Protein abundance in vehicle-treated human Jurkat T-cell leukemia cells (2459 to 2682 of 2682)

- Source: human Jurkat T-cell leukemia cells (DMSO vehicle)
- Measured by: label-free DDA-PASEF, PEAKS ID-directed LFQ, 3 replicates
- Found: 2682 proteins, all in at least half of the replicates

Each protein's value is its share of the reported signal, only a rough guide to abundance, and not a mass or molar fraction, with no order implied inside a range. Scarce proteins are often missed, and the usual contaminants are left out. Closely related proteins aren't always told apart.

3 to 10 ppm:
Putative histone PARylation factor 1-like (A8MVJ9); Lysophosphatidylserine lipase ABHD12 (ABHD12) [Q8N2K0]; Aldehyde dehydrogenase family 16 member A1 (ALDH16A1) [Q8IZ83]; Delta-1-pyrroline-5-carboxylate dehydrogenase, mitochondrial (ALDH4A1) [P30038]; Rabankyrin-5 (ANKFY1) [Q9P2R3]; Anoctamin-6 (ANO6) [Q4KMQ2]; Apolipoprotein L2 (APOL2) [Q9BQE5]; Armadillo repeat-containing protein 8 (ARMC8) [Q8IUR7]; Set1/Ash2 histone methyltransferase complex subunit ASH2 (ASH2L) [Q9UBL3]; Aspartyl/asparaginyl beta-hydroxylase (ASPH) [Q12797]; Late secretory pathway protein AVL9 homolog (AVL9) [Q8NBF6]; BRCA2 and CDKN1A-interacting protein (BCCIP) [Q9P287].
B-cell lymphoma/leukemia 10 (BCL10) [O95999]; Biorientation of chromosomes in cell division protein 1-like 1 (BOD1L1) [Q8NFC6]; Protein Njmu-R1 (C17orf75) [Q9HAS0]; Uncharacterized protein C19orf47 (C19orf47) [Q8N9M1]; Calcium-binding and coiled-coil domain-containing protein 2 (CALCOCO2) [Q13137]; Calcium/calmodulin-dependent protein kinase type II subunit gamma (CAMK2G) [Q13555]; Calpain small subunit 1 (CAPNS1) [P04632]; 3-oxoacyl-[acyl-carrier-protein] reductase (CBR4) [Q8N4T8]; Chromobox protein homolog 2 (CBX2) [Q14781]; Coiled-coil and C2 domain-containing protein 1A (CC2D1A) [Q6P1N0]; Coiled-coil domain-containing protein 22 (CCDC22) [O60826]; Girdin (CCDC88A) [Q3V6T2].
Cell division cycle protein 16 homolog (CDC16) [Q13042]; Cell division cycle-associated 7-like protein (CDCA7L) [Q96GN5]; Centrosomal protein of 85 kDa (CEP85) [Q6P2H3]; UMP-CMP kinase 2, mitochondrial (CMPK2) [Q5EBM0]; COMM domain-containing protein 4 (COMMD4) [Q9H0A8]; Copine-1 (CPNE1) [Q99829]; Carnitine O-palmitoyltransferase 1, liver isoform (CPT1A) [P50416]; DDB1- and CUL4-associated factor 1 (DCAF1) [Q9Y4B6]; DDB1- and CUL4-associated factor 8 (DCAF8) [Q5TAQ9]; DCN1-like protein 1 (DCUN1D1) [Q96GG9]; DCN1-like protein 5 (DCUN1D5) [Q9BTE7]; ATP-dependent RNA helicase DDX55 (DDX55) [Q8NHQ9].
Aspartyl aminopeptidase (DNPEP) [Q9ULA0]; Dipeptidyl peptidase 9 (DPP9) [Q86TI2]; Dr1-associated corepressor (DRAP1) [Q14919]; Kinetochore-associated protein DSN1 homolog (DSN1) [Q9H410]; Dysbindin (DTNBP1) [Q96EV8]; tRNA-dihydrouridine(16/17) synthase [NAD(P)(+)]-like (DUS1L) [Q6P1R4]; Eukaryotic translation initiation factor 4 gamma 3 (EIF4G3) [O43432]; Elongator complex protein 1 (ELP1) [O95163]; Elongator complex protein 2 (ELP2) [Q6IA86]; Erlin-2 (ERLIN2) [O94905]; Splicing factor ESS-2 homolog (ESS2) [Q96DF8]; Exocyst complex component 4 (EXOC4) [Q96A65].
Protein FAM118B (FAM118B) [Q9BPY3]; Four and a half LIM domains protein 2 (FHL2) [Q14192]; Formin-binding protein 4 (FNBP4) [Q8N3X1]; UAP56-interacting factor (FYTTD1) [Q96QD9]; GTPase-activating protein and VPS9 domain-containing protein 1 (GAPVD1) [Q14C86]; GRIP and coiled-coil domain-containing protein 2 (GCC2) [Q8IWJ2]; Gem-associated protein 5 (GEMIN5) [Q8TEQ6]; Gamma-glutamylcyclotransferase (GGCT) [O75223]; DNA replication complex GINS protein PSF1 (GINS1) [Q14691]; G patch domain-containing protein 1 (GPATCH1) [Q9BRR8]; Glyoxylate reductase/hydroxypyruvate reductase (GRHPR) [Q9UBQ7]; G protein-coupled receptor kinase 3 (GRK3) [P35626].
General transcription factor IIH subunit 1 (GTF2H1) [P32780]; GTP-binding protein 1 (GTPBP1) [O00178]; Very-long-chain (3R)-3-hydroxyacyl-CoA dehydratase 2 (HACD2) [Q6Y1H2]; Hexokinase-1 (HK1) [P19367]; Heterogeneous nuclear ribonucleoprotein A1-like 2 (HNRNPA1L2) [Q32P51]; Interferon-induced 35 kDa protein (IFI35) [P80217]; Scaffold protein ILK (ILK) [Q13418]; Integrator complex subunit 1 (INTS1) [Q8N201]; Ras GTPase-activating-like protein IQGAP2 (IQGAP2) [Q13576]; Interferon regulatory factor 2-binding protein 1 (IRF2BP1) [Q8IU81]; Protein Jade-3 (JADE3) [Q92613]; Kinesin light chain 2 (KLC2) [Q9H0B6].
Outer kinetochore KNL1 complex subunit KNL1 (KNL1) [Q8NG31]; Lethal(3)malignant brain tumor-like protein 2 (L3MBTL2) [Q969R5]; Serine beta-lactamase-like protein LACTB, mitochondrial (LACTB) [P83111]; LIM and senescent cell antigen-like-containing domain protein 1 (LIMS1) [P48059]; Leupaxin (LPXN) [O60711]; Leucine-rich repeat and WD repeat-containing protein 1 (LRWD1) [Q9UFC0]; Lysophospholipase-like protein 1 (LYPLAL1) [Q5VWZ2]; E3 ubiquitin-protein transferase MAEA (MAEA) [Q7L5Y9]; Transcription factor MafK (MAFK) [O60675]; Protein mago nashi homolog 2 (MAGOHB) [Q96A72]; Protein MAK16 homolog (MAK16) [Q9BXY0]; Mediator of RNA polymerase II transcription subunit 27 (MED27) [Q6P2C8].
Mediator of RNA polymerase II transcription subunit 4 (MED4) [Q9NPJ6]; Mediator of RNA polymerase II transcription subunit 6 (MED6) [O75586]; Mediator of RNA polymerase II transcription subunit 8 (MED8) [Q96G25]; Melanoma inhibitory activity protein 2 (MIA2) [Q96PC5]; MOB-like protein phocein (MOB4) [Q9Y3A3]; Mortality factor 4-like protein 2 (MORF4L2) [Q15014]; Large ribosomal subunit protein uL16m (MRPL16) [Q9NX20]; Large ribosomal subunit protein bL27m (MRPL27) [Q9P0M9]; Large ribosomal subunit protein bL32m (MRPL32) [Q9BYC8]; Small ribosomal subunit protein mS22 (MRPS22) [P82650]; Transcriptional activator Myb (MYB) [P10242]; c-Myc-binding protein (MYCBP) [Q99417].
N-alpha-acetyltransferase 30 (NAA30) [Q147X3]; Nuclear cap-binding protein subunit 3 (NCBP3) [Q53F19]; NADH dehydrogenase [ubiquinone] 1 beta subcomplex subunit 3 (NDUFB3) [O43676]; Neudesin (NENF) [Q9UMX5]; Transcriptional repressor NF-X1 (NFX1) [Q12986]; Protein Niban 2 (NIBAN2) [Q96TA1]; Nucleoplasmin-3 (NPM3) [O75607]; Protein FAN (NSMAF) [Q92636]; 7-methylguanosine phosphate-specific 5'-nucleotidase (NT5C3B) [Q969T7]; Diphosphoinositol polyphosphate phosphohydrolase 3-beta (NUDT11) [Q96G61]; Diphosphoinositol polyphosphate phosphohydrolase 1 (NUDT3) [O95989]; Nucleolar and spindle-associated protein 1 (NUSAP1) [Q9BXS6].
Poly(A) polymerase alpha (PAPOLA) [P51003]; Poly(A) polymerase beta (PAPOLB) [Q9NRJ5]; Polycomb group RING finger protein 6 (PCGF6) [Q9BYE7]; Pyruvate dehydrogenase E1 component subunit alpha, somatic form, mitochondrial (PDHA1) [P08559]; Protein disulfide-isomerase A5 (PDIA5) [Q14554]; Pyruvate dehydrogenase phosphatase regulatory subunit, mitochondrial (PDPR) [Q8NCN5]; Peroxisomal biogenesis factor 19 (PEX19) [P40855]; Phospholipase A-2-activating protein (PLAA) [Q9Y263]; Pleckstrin homology domain-containing family A member 2 (PLEKHA2) [Q9HB19]; Protein PML (PML) [P29590]; GDP-fucose protein O-fucosyltransferase 1 (POFUT1) [Q9H488]; DNA-directed RNA polymerase III subunit RPC1 (POLR3A) [O14802].
Serine/threonine-protein phosphatase 6 regulatory subunit 3 (PPP6R3) [Q5H9R7]; Pumilio homolog 1 (PUM1) [Q14671]; Transcriptional activator protein Pur-alpha (PURA) [Q00577]; Rab GTPase-binding effector protein 1 (RABEP1) [Q15276]; Rab GTPase-activating protein 1 (RABGAP1) [Q9Y3P9]; Ras GTPase-activating protein 3 (RASA3) [Q14644]; RANBP2-like and GRIP domain-containing protein 1 (RGPD1) [P0DJD0]; RANBP2-like and GRIP domain-containing protein 2 (RGPD2) [P0DJD1]; Ribonuclease T2 (RNASET2) [O00584]; Ribose-5-phosphate isomerase (RPIA) [P49247]; Phosphatidylinositol-3-phosphatase SAC1 (SACM1L) [Q9NTJ5]; Sterile alpha motif domain-containing protein 9 (SAMD9) [Q5K651].
SAM and SH3 domain-containing protein 3 (SASH3) [O75995]; DNA-binding protein SATB1 (SATB1) [Q01826]; SCY1-like protein 2 (SCYL2) [Q6P3W7]; Serpin B8 (SERPINB8) [P50452]; Actin-histidine N-methyltransferase (SETD3) [Q86TU7]; Serine hydroxymethyltransferase, cytosolic (SHMT1) [P34896]; Shootin-1 (SHTN1) [A0MZ66]; SLAM family member 6 (SLAMF6) [Q96DU3]; Mitochondrial dicarboxylate carrier (SLC25A10) [Q9UBX3]; Electrogenic aspartate/glutamate antiporter SLC25A13, mitochondrial (SLC25A13) [Q9UJS0]; Serine/threonine-protein kinase SMG1 (SMG1) [Q96Q15]; snRNA-activating protein complex subunit 5 (SNAPC5) [O75971].
Vacuolar-sorting protein SNF8 (SNF8) [Q96H20]; Smad nuclear-interacting protein 1 (SNIP1) [Q8TAD8]; Sorting nexin-27 (SNX27) [Q96L92]; Sorting nexin-29 (SNX29) [Q8TEQ0]; Single-stranded DNA-binding protein 4 (SSBP4) [Q9BWG4]; Cohesin subunit SA-2 (STAG2) [Q8N3U4]; Striatin-4 (STRN4) [Q9NRL3]; Syntaxin-5 (STX5) [Q13190]; Nesprin-2 (SYNE2) [Q8WXH0]; Transforming acidic coiled-coil-containing protein 1 (TACC1) [O75410]; Deoxyribonuclease TATDN1 (TATDN1) [Q6P1N9]; TNFAIP3-interacting protein 1 (TNIP1) [Q15025].
Target of EGR1 protein 1 (TOE1) [Q96GM8]; DNA topoisomerase 2-binding protein 1 (TOPBP1) [Q92547]; tRNA methyltransferase 10 homolog A (TRMT10A) [Q8TBZ6]; tRNA (guanine(27)-N(2))-dimethyltransferase (TRMT1L) [Q7Z2T5]; Hamartin (TSC1) [Q92574]; NEDD8-conjugating enzyme UBE2F (UBE2F) [Q969M7]; E3 ubiquitin-protein ligase UBR5 (UBR5) [O95071]; E3 ubiquitin-protein ligase UHRF2 (UHRF2) [Q96PU4]; Ubiquinol-cytochrome c reductase complex assembly factor 6 (UQCC6) [Q69YU5]; Probable U3 small nucleolar RNA-associated protein 11 (UTP11) [Q9Y3A2]; Deubiquitinating protein VCPIP1 (VCPIP1) [Q96JH7]; Vacuolar protein sorting-associated protein 18 homolog (VPS18) [Q9P253].
Vacuolar protein-sorting-associated protein 36 (VPS36) [Q86VN1]; von Willebrand factor A domain-containing protein 8 (VWA8) [A3KMH1]; DNA repair protein complementing XP-A cells (XPA) [P23025]; Synaptobrevin homolog YKT6 (YKT6) [O15498]; Zinc finger C3HC-type protein 1 (ZC3HC1) [Q86WB0]; Zinc finger FYVE domain-containing protein 1 (ZFYVE1) [Q9HBF4]; Zinc finger matrin-type protein 2 (ZMAT2) [Q96NC0].

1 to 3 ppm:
E3 ubiquitin-protein ligase ARIH1 (ARIH1) [Q9Y4X5]; B-cell CLL/lymphoma 7 protein family member B (BCL7B) [Q9BQE9]; Bone marrow stromal antigen 2 (BST2) [Q10589]; Cytoskeleton-associated protein 2-like (CKAP2L) [Q8IYA6]; Consortin (CNST) [Q6PJW8]; COP9 signalosome complex subunit 7b (COPS7B) [Q9H9Q2]; Cytochrome c oxidase subunit 6C (COX6C) [P09669]; C-terminal-binding protein 1 (CTBP1) [Q13363]; Cullin-5 (CUL5) [Q93034]; CWF19-like protein 2 (CWF19L2) [Q2TBE0]; DnaJ homolog subfamily C member 3 (DNAJC3) [Q13217]; EF-hand domain-containing protein D1 (EFHD1) [Q9BUP0]; E1A-binding protein p400 (EP400) [Q96L91]; Epidermal growth factor receptor substrate 15 (EPS15) [P42566].
Phenylalanine--tRNA ligase, mitochondrial (FARS2) [O95363]; rRNA-processing protein FCF1 homolog (FCF1) [Q9Y324]; Glycerol-3-phosphate dehydrogenase 1-like protein (GPD1L) [Q8N335]; Glutathione S-transferase Mu 4 (GSTM4) [Q03013]; General transcription factor 3C polypeptide 3 (GTF3C3) [Q9Y5Q9]; HAUS augmin-like complex subunit 4 (HAUS4) [Q9H6D7]; Histone-lysine N-methyltransferase 2A (KMT2A) [Q03164]; Lanosterol synthase (LSS) [P48449]; Protein AF-17 (MLLT6) [P55198]; Nuclear receptor corepressor 2 (NCOR2) [Q9Y618]; NK-tumor recognition protein (NKTR) [P30414]; Poly(ADP-ribose) glycohydrolase (PARG) [Q86W56]; Protein mono-ADP-ribosyltransferase PARP9 (PARP9) [Q8IXQ6]; Pyruvate carboxylase, mitochondrial (PC) [P11498].
1-phosphatidylinositol 3-phosphate 5-kinase (PIKFYVE) [Q9Y2I7]; Peptidyl-prolyl cis-trans isomerase-like 3 (PPIL3) [Q9H2H8]; 5'-AMP-activated protein kinase catalytic subunit alpha-1 (PRKAA1) [Q13131]; Ribonuclease H1 (RNASEH1) [O60930]; Ribosomal protein S6 kinase alpha-1 (RPS6KA1) [Q15418]; Protein transport protein Sec24B (SEC24B) [O95487]; Histone-lysine N-methyltransferase SETD2 (SETD2) [Q9BYW2]; Splicing factor, suppressor of white-apricot homolog (SFSWAP) [Q12872]; Mitochondrial adenyl nucleotide antiporter SLC25A24 (SLC25A24) [Q6NUK1]; Signal transducer and activator of transcription 3 (STAT3) [P40763]; Serine/threonine-protein kinase TAO1 (TAOK1) [Q7L7X3]; Talin-2 (TLN2) [Q9Y4G6]; TELO2-interacting protein 2 (TTI2) [Q6NXR4]; RING finger protein unkempt homolog (UNK) [Q9C0B0].
WD repeat and coiled-coil-containing protein (WDCP) [Q9H6R7]; WD repeat-containing protein 44 (WDR44) [Q5JSH3]; WD repeat-containing protein 75 (WDR75) [Q8IWA0]; Protein Wiz (WIZ) [O95785]; Zinc finger protein 217 (ZNF217) [O75362]; Zinc finger protein 805 (ZNF805) [Q5CZA5].

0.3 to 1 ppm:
Fatty acid CoA ligase Acsl3 (ACSL3) [O95573].